Title: CRIP2, Cysteine-rich protein 2 in Homo sapiens (entries 1 to 299 of 898)

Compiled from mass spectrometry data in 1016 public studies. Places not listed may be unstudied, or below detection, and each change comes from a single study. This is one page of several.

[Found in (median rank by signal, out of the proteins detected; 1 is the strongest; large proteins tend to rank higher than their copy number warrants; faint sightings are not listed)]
KURAMOCHI cells — rank 49 of 5100 (1 study)
femoral artery — rank 58 of 3600 (1 study)
neurons — rank 76 of 5800 (1 study)
OVCAR-3 cells — rank 87 of 7300 (3 studies, 69 to 2400)
cardiac organoids — rank 84 of 5200 (2 studies, 69 to 99)
NIH:OVCAR-3 cells — rank 94 of 4900 (1 study)
double-positive cells — rank 120 of 5800 (1 study)
telencephalic organoids — rank 120 of 5900 (1 study)
OVSAHO cells — rank 120 of 5000 (1 study)
NCI-H660 cells — rank 200 of 9500 (1 study)
iPSC-derived dopaminergic neurons — rank 190 of 8800 (1 study)
thoracic aorta — rank 170 of 6800 (1 study)
SK-BR-3 cells — rank 180 of 5600 (3 studies, 99 to 1900)
left ventricle — rank 180 of 5000 (5 studies, 170 to 260)
left atrium — rank 180 of 5300 (1 study)
right atrial appendage — rank 170 of 3900 (1 study)
endothelial colony forming cells — rank 270 of 8300 (1 study)
urinary bladder — rank 200 of 4600 (1 study)
aortic valve — rank 190 of 3800 (1 study)
right atrium — rank 220 of 5200 (2 studies, 160 to 290)
iPSC-derived midbrain dopaminergic neurons — rank 260 of 6800 (2 studies, 230 to 280)
pluripotent stem cell-derived neurons — rank 210 of 4100 (1 study)
amnion — rank 150 of 2100 (1 study)
lung microvascular endothelial cells — rank 230 of 4600 (1 study)
infrarenal aorta — rank 160 of 2300 (1 study)
articular cartilage — rank 210 of 3800 (2 studies, 150 to 280)
iPSC-derived astrocytes (Homo sapiens with JC polyomavirus) — rank 300 of 7600 (1 study)
iPSC-derived cardiomyocytes — rank 210 of 3300 (7 studies, 67 to 3100)
glioblastoma tumor — rank 210 of 3100 (1 study)
HMEC-1 cells — rank 210 of 3300 (1 study)
SK-OV-3 cells — rank 220 of 3400 (6 studies, 74 to 580)
right ventricle myocardium — rank 190 of 2600 (1 study)
intestine — rank 180 of 2200 (1 study)
endometrium — rank 250 of 4000 (1 study)
prostate cancer organoids — rank 330 of 7100 (1 study)
COR-L24 cells — rank 360 of 8500 (1 study)
interventricular septum — rank 300 of 5400 (1 study)
SK-N-BE(2)-C cells — rank 280 of 4700 (1 study)
giant cell tumor of bone cells — rank 350 of 7000 (1 study)
heart left ventricle — rank 250 of 3100 (5 studies, 150 to 340)
paraganglioma — rank 270 of 3500 (1 study)
NLF cells — rank 280 of 3600 (1 study)
cartilage chondrocytes — rank 270 of 3100 (1 study)
Merkel cell carcinoma xenograft tumor (Homo sapiens with Mus musculus) — rank 500 of 11000 (1 study)
air-liquid interface bronchial epithelial cultures (Homo sapiens with Rhinovirus C) — rank 220 of 1900 (1 study)
ovarian tumor — rank 420 of 7300 (3 studies, 370 to 620)
articular chondrocytes — rank 320 of 4000 (2 studies, 300 to 330)
left ventricle myocardium — rank 270 of 2700 (2 studies, 190 to 340)
glomeruli — rank 180 of 1200 (4 studies, 100 to 320)
blood outgrowth endothelial cells — rank 480 of 8300 (1 study)
left atrial appendage — rank 250 of 2200 (1 study)
lymph node — rank 240 of 2000 (1 study)
Ishikawa cells — rank 420 of 5400 (2 studies, 150 to 690)
brain microvascular endothelial cells — rank 400 of 4900 (5 studies, 260 to 610)
cardiac endothelial cells — rank 530 of 8400 (1 study)
heart — rank 290 of 2400 (6 studies, 65 to 910)
liver endothelial cells — rank 550 of 8400 (1 study)
SKOV3-IP1 cells — rank 480 of 6300 (1 study)
frontal lobe — rank 330 of 3000 (1 study)
SW1990 cells — rank 510 of 7000 (1 study)
coronary artery endothelial cells — rank 380 of 3900 (4 studies, 190 to 1200)
pancreatic neuroendocrine neoplasm — rank 510 of 7000 (1 study)
aortic endothelial cells — rank 480 of 6100 (2 studies, 310 to 650)
SU-DIPGXIII cells — rank 320 of 2600 (1 study)
lung endothelial cells — rank 580 of 8500 (1 study)
epithelial cells — rank 340 of 2900 (1 study)
lentoid bodies — rank 590 of 8700 (1 study)
kidney endothelial cells — rank 580 of 8500 (1 study)
temporal lobe — rank 390 of 3800 (1 study)
cardiac fibroblasts — rank 370 of 3200 (2 studies, 290 to 440)
LX-2 cells — rank 560 of 7300 (2 studies, 520 to 600)
umbilical vein endothelial cells — rank 420 of 4100 (6 studies, 160 to 1800)
dermal lymphatic endothelial cells — rank 450 of 4600 (1 study)
brain endothelial cells — rank 620 of 8500 (1 study)
anterior lens capsule — rank 500 of 5500 (1 study)
esophageal epithelium — rank 340 of 2500 (1 study)
myotubes — rank 340 of 2500 (3 studies, 330 to 430)
NBL-S cells — rank 420 of 3900 (1 study)
EA.hy926 cells — rank 600 of 7900 (2 studies, 390 to 820)
tumor — rank 540 of 6200 (1 study)
fibroblastic foci — rank 310 of 2000 (2 studies, 190 to 440)
bone marrow mesenchymal progenitor cells — rank 410 of 3500 (1 study)
spleen — rank 400 of 3200 (1 study)
Ewing sarcoma cells — rank 600 of 7300 (1 study)
RPTEC/TERT1 cells — rank 410 of 3300 (2 studies, 350 to 460)
bone marrow mesenchymal stromal cells — rank 500 of 4800 (2 studies, 200 to 790)
luminal progenitor cells — rank 540 of 5800 (1 study)
CaOV3 cells — rank 510 of 5000 (1 study)
glomerulus — rank 290 of 1600 (6 studies, 190 to 340)
umbilical artery — rank 160 of 500 (1 study)
aortic smooth muscle cells — rank 530 of 5300 (1 study)
pancreatic tumor — rank 520 of 5100 (4 studies, 360 to 3300)
bone marrow stromal stem cells — rank 450 of 3700 (1 study)
cardiac microtissue — rank 430 of 3300 (1 study)
KGN cells — rank 490 of 4200 (2 studies, 280 to 710)
lung — rank 420 of 3100 (11 studies, middle half 230 to 580)
HUVEC — rank 600 of 6000 (7 studies, 65 to 1300)
brain organoids (Homo sapiens with Oropouche virus) — rank 560 of 5200 (1 study)
neural progenitor cells — rank 590 of 5700 (3 studies, 240 to 940)
SH-SY5Y cells — rank 660 of 7100 (16 studies, middle half 460 to 1100)
differentiated SH-SY5Y cells — rank 280 of 1300 (1 study)
high-grade glioma — rank 460 of 3500 (2 studies, 430 to 490)
dermal interstitial fluid — rank 280 of 1300 (1 study)
bronchial epithelial cells (Homo sapiens with Severe acute respiratory syndrome-related coronavirus) — rank 580 of 5400 (1 study)
dorsolateral prefrontal cortex — rank 420 of 2800 (1 study)
myocardium — rank 420 of 2800 (1 study)
MD55A3 cells — rank 710 of 7700 (1 study)
premotor cortex — rank 490 of 3700 (1 study)
PC-3 cells — rank 670 of 6600 (8 studies, middle half 520 to 1200)
amygdala — rank 340 of 1700 (1 study)
kidney perfusate — rank 150 of 310 (1 study)
PANC-1 and stellate cell co-culture — rank 400 of 2200 (1 study)
stem cell-derived cardiomyocyte aggregates — rank 530 of 4000 (1 study)
bronchial epithelial cells (Homo sapiens with Severe acute respiratory syndrome coronavirus 2) — rank 620 of 5400 (1 study)
honeycomb cyst airway — rank 510 of 3500 (1 study)
liver sinusoidal endothelial cells — rank 720 of 6800 (1 study)
lung alveoli — rank 360 of 1700 (1 study)
motor cortex — rank 480 of 3000 (1 study)
bone marrow mesenchymal stem cells — rank 740 of 7100 (1 study)
outer foreskin — rank 220 of 600 (1 study)
SK-N-SH cells (Homo sapiens with Japanese encephalitis virus) — rank 500 of 3200 (1 study)
SK-N-SH cells (Homo sapiens with West Nile virus) — rank 510 of 3200 (1 study)
H1688 cells — rank 420 of 2200 (1 study)
hippocampus — rank 580 of 4100 (4 studies, 310 to 880)
placental villi — rank 520 of 3200 (1 study)
BE(2)-C cells — rank 680 of 5400 (2 studies, 360 to 1000)
hippocampal graft (Homo sapiens with Mus musculus) — rank 800 of 7600 (1 study)
middle temporal gyrus — rank 530 of 3200 (1 study)
2-cell embryo — rank 730 of 6100 (1 study)
lung tumor — rank 640 of 4700 (5 studies, 440 to 2100)
synovial fibroblasts — rank 600 of 4100 (2 studies, 490 to 710)
inner foreskin — rank 230 of 580 (1 study)
SK-N-SH cells — rank 550 of 3300 (1 study)
perirhinal cortex — rank 670 of 4900 (1 study)
TT cells — rank 860 of 8100 (1 study)
tear fluid and conjunctival cells — rank 320 of 1100 (1 study)
placental villi (Homo sapiens with Zika virus) — rank 550 of 3200 (1 study)
cerebral cortex — rank 590 of 3700 (5 studies, 460 to 670)
entorhinal cortex — rank 670 of 4800 (1 study)
A-498 cells — rank 710 of 5300 (2 studies, 700 to 720)
podocytes — rank 510 of 2700 (2 studies, 500 to 510)
melanoma tumor — rank 510 of 2700 (1 study)
carotid atherosclerotic plaque — rank 540 of 3000 (2 studies, 240 to 850)
ECRF24 cells — rank 580 of 3300 (1 study)
iPSC-derived cortical neurons — rank 750 of 5500 (2 studies, 400 to 1100)
memory T cells — rank 750 of 5500 (1 study)
MCF7-TR cells — rank 360 of 1300 (1 study)
oral squamous cell carcinoma — rank 690 of 4600 (1 study)
cortical organoids — rank 720 of 4800 (5 studies, 240 to 2200)
intrahepatic cholangiocarcinoma cell lines — rank 540 of 2700 (1 study)
CFPAC-1 cells — rank 490 of 2200 (2 studies, 290 to 680)
ReN-derived astrocytes — rank 500 of 2300 (1 study)
mature scar — rank 390 of 1400 (1 study)
meibomian gland carcinoma cells — rank 640 of 3800 (1 study)
cortical neurons — rank 480 of 2200 (1 study)
brain — rank 650 of 3800 (5 studies, 240 to 2200)
HaCaT cells — rank 600 of 3200 (8 studies, middle half 460 to 970)
CuFi-5 cells — rank 650 of 3700 (1 study)
SK-N-SH cells (Homo sapiens with Severe acute respiratory syndrome coronavirus 2) — rank 730 of 4600 (1 study)
visceral adipose tissue — rank 510 of 2300 (3 studies, 480 to 1100)
coronary artery — rank 320 of 880 (1 study)
lens — rank 330 of 880 (2 studies, 220 to 430)
kidney — rank 600 of 3000 (7 studies, 210 to 1600)
frontal cortex — rank 670 of 3500 (6 studies, 370 to 1100)
meninges — rank 560 of 2400 (1 study)
KYSE-270 cells — rank 1000 of 8300 (1 study)
muscle-tendon tissue — rank 630 of 3000 (1 study)
skin — rank 650 of 3200 (10 studies, middle half 530 to 1600)
OVCAR-8 cells — rank 890 of 6000 (3 studies, 450 to 1800)
RD cells — rank 1000 of 7700 (2 studies, 270 to 1800)
kidney cortex — rank 800 of 4600 (2 studies, 490 to 1100)
germinal vesicle oocytes — rank 910 of 6000 (1 study)
low-grade serous ovarian carcinoma cell lines — rank 870 of 5500 (1 study)
dermal fibroblasts — rank 860 of 5300 (8 studies, middle half 700 to 1600)
CA1 region of hippocampus — rank 860 of 5300 (1 study)
patient-derived glioblastoma cells — rank 760 of 4100 (1 study)
cortex-derived Silk-Ovarioids — rank 290 of 580 (1 study)
HT-29 cells — rank 980 of 6800 (5 studies, 240 to 1800)
MO3.13 cells — rank 450 of 1400 (2 studies, 310 to 600)
fibroblasts — rank 820 of 4700 (4 studies, 470 to 5000)
head and neck squamous cell carcinoma tumor — rank 1200 of 9200 (1 study)
MCF7 cells — rank 780 of 4200 (35 studies, middle half 450 to 1200)
medulla-derived Silk-Ovarioids — rank 290 of 580 (1 study)
osteoblasts — rank 1000 of 7100 (1 study)
HK-2 cells (Homo sapiens with Severe acute respiratory syndrome coronavirus 2) — rank 800 of 4300 (1 study)
lung airway cells — rank 470 of 1500 (1 study)
anus — rank 620 of 2600 (1 study)
HCC1937 cells — rank 790 of 4100 (1 study)
Panc-1 cells — rank 940 of 5600 (8 studies, middle half 770 to 1000)
SK-N-BE(2) cells — rank 1000 of 6600 (2 studies, 460 to 1600)
astrocytes — rank 800 of 4000 (3 studies, 500 to 1300)
bronchial epithelial cells — rank 850 of 4600 (2 studies, 580 to 1100)
abdominal aorta — rank 310 of 600 (1 study)
pancreatic ductal adenocarcinoma xenograft (Homo sapiens with Mus musculus) — rank 670 of 2800 (1 study)
neuroblastoma cells — rank 670 of 2700 (2 studies, 600 to 740)
thyroid gland — rank 830 of 4100 (2 studies, 470 to 1200)
iPSC-derived neural cells — rank 1200 of 8300 (1 study)
pancreatic islets — rank 890 of 4700 (3 studies, 230 to 1600)
adrenal gland — rank 1000 of 6300 (3 studies, 440 to 1300)
medulloblastoma — rank 1100 of 7700 (2 studies, 280 to 2000)
MAST109 cells — rank 1200 of 8700 (1 study)
skin fibroblasts — rank 870 of 4400 (7 studies, 68 to 2800)
kidney organoids — rank 830 of 3800 (2 studies, 740 to 910)
outer annulus fibrosus — rank 520 of 1500 (1 study)
BT-474 cells — rank 1000 of 5800 (4 studies, 180 to 1800)
sensorimotor cortex — rank 760 of 3200 (1 study)
adipose-derived stem cells — rank 750 of 3100 (1 study)
esophagus — rank 920 of 4600 (4 studies, 290 to 1200)
parietal cortex — rank 830 of 3700 (1 study)
bile duct — rank 710 of 2800 (2 studies, 360 to 1100)
teratoma — rank 800 of 3400 (1 study)
cerebral organoids — rank 1000 of 5700 (8 studies, middle half 750 to 1300)
alveolar type 2 epithelial cells — rank 700 of 2600 (1 study)
epiretinal membrane — rank 470 of 1200 (1 study)
oral squamous cell carcinoma tissue — rank 570 of 1700 (1 study)
white matter — rank 770 of 3100 (4 studies, 710 to 900)
saliva — rank 480 of 1200 (1 study)
substantia nigra — rank 560 of 1600 (3 studies, 550 to 660)
carotid artery — rank 650 of 2200 (1 study)
liver spheroids — rank 1100 of 5900 (1 study)
chorionic villus — rank 370 of 680 (1 study)
tonsil — rank 850 of 3600 (2 studies, 220 to 1500)
glioma stem cells — rank 1300 of 8500 (2 studies, 400 to 2200)
thyroid — rank 640 of 1900 (3 studies, 330 to 1500)
ACHN cells — rank 860 of 3400 (1 study)
ovarian carcinoma — rank 970 of 4400 (1 study)
skin tumor — rank 1200 of 6500 (1 study)
subcutaneous adipose tissue — rank 820 of 3100 (4 studies, 320 to 1300)
epithelium overlying fibroblastic foci — rank 740 of 2500 (1 study)
mammary epithelial and breast cancer cell lines — rank 970 of 4300 (1 study)
occipital artery — rank 960 of 4200 (1 study)
myoblasts — rank 770 of 2700 (2 studies, 510 to 1000)
T47D cells — rank 980 of 4300 (8 studies, middle half 460 to 1400)
bronchoalveolar lavage fluid — rank 670 of 2000 (3 studies, 320 to 960)
GSC456 glioblastoma stem cells — rank 1300 of 7000 (1 study)
liver metastasis — rank 1300 of 7000 (1 study)
DKFZ-BT66 cells — rank 1200 of 5700 (1 study)
A549 cells (Homo sapiens with Influenza B virus) — rank 1100 of 5300 (1 study)
T24 cells — rank 1000 of 4400 (4 studies, 170 to 2600)
metastatic pancreatic ductal adenocarcinoma tumor — rank 1300 of 7000 (1 study)
LGG275 astrocytoma cells — rank 1100 of 5300 (1 study)
Hs 766T cells — rank 760 of 2400 (2 studies, 580 to 940)
cortical plate — rank 790 of 2600 (1 study)
exocrine pancreas parenchyma — rank 770 of 2500 (1 study)
temporal artery — rank 1000 of 4200 (1 study)
induced neurons — rank 1200 of 6100 (5 studies, 680 to 3100)
gingiva — rank 600 of 1400 (1 study)
pancreatic stroma — rank 710 of 2000 (1 study)
keratinocytes — rank 1000 of 4000 (5 studies, 380 to 2100)
peripheral blood leukocytes — rank 1000 of 4100 (1 study)
ABC-1 cells — rank 920 of 3300 (1 study)
meningioma — rank 570 of 1300 (2 studies, 290 to 850)
HUVEC-CS cells — rank 1200 of 5900 (1 study)
HBEC3-KT cells — rank 1100 of 4600 (1 study)
regulatory T cells — rank 890 of 3100 (1 study)
valve interstitial cells — rank 1400 of 7600 (1 study)
A673 cells — rank 1200 of 5900 (2 studies, 360 to 2100)
U251 cells — rank 1200 of 5400 (3 studies, 770 to 1200)
H226 cells — rank 920 of 3100 (1 study)
DAOY cells — rank 1300 of 5900 (2 studies, 280 to 2300)
colon mucosa — rank 1000 of 3700 (4 studies, 580 to 1300)
HT-1080 cells — rank 1200 of 5000 (5 studies, 620 to 6000)
olfactory mucosa — rank 960 of 3300 (1 study)
hepatic stellate cells — rank 1300 of 6400 (1 study)
breast — rank 860 of 2600 (5 studies, 510 to 1500)
occipital cortex — rank 1000 of 3800 (1 study)
colon submucosa/wall — rank 920 of 3000 (1 study)
22Rv1 cells — rank 1200 of 5100 (8 studies, middle half 770 to 1900)
temporal cortex — rank 1200 of 4800 (2 studies, 950 to 1400)
adrenal medulla — rank 850 of 2400 (1 study)
iPSC-derived astrocytes — rank 1400 of 6800 (4 studies, 1400 to 1600)
bone marrow-derived mesenchymal stromal cells — rank 440 of 650 (1 study)
NB1 cells — rank 1600 of 8300 (2 studies, 210 to 3000)
NCI-H1650 cells — rank 1000 of 3300 (1 study)
sputum — rank 820 of 2200 (2 studies, 550 to 1100)
Caki-2 cells — rank 1000 of 3300 (1 study)
prostate — rank 890 of 2500 (3 studies, 570 to 1100)
iPSC-derived neurons — rank 1500 of 6900 (5 studies, 420 to 2800)
prefrontal cortex — rank 720 of 1600 (3 studies, 710 to 1600)
tear fluid — rank 920 of 2700 (6 studies, 400 to 1200)
IMR-90 cells — rank 1600 of 7500 (1 study)
dental pulp — rank 530 of 870 (1 study)
colon — rank 1200 of 4300 (7 studies, 680 to 2200)
hCMEC/D3 cells — rank 1400 of 5500 (2 studies, 1100 to 1600)
iPSC-derived myoblasts — rank 1400 of 5700 (1 study)
iPSC-derived cardiac cells — rank 1500 of 6800 (1 study)
BT12 cells — rank 900 of 2400 (1 study)
ileum — rank 1100 of 3500 (1 study)
brainstem organoids — rank 1000 of 3000 (1 study)
nasal epithelium ALI culture — rank 1200 of 4300 (1 study)
UMRC-2 cells — rank 920 of 2400 (1 study)
endothelial cells — rank 1200 of 4300 (1 study)
ovarian clear cell carcinoma cells — rank 1500 of 6100 (1 study)
astrocytes (Homo sapiens with Severe acute respiratory syndrome coronavirus 2) — rank 1400 of 5600 (1 study)
MRC-5 cells — rank 1100 of 3500 (3 studies, 700 to 1600)
melanoma — rank 1600 of 7300 (3 studies, 1100 to 3200)
pancreas — rank 1300 of 4500 (5 studies, 1100 to 2600)
A549 cells (Homo sapiens with Influenza A virus) — rank 1600 of 7100 (4 studies, 1400 to 4700)
ovary — rank 1200 of 3600 (2 studies, 840 to 1500)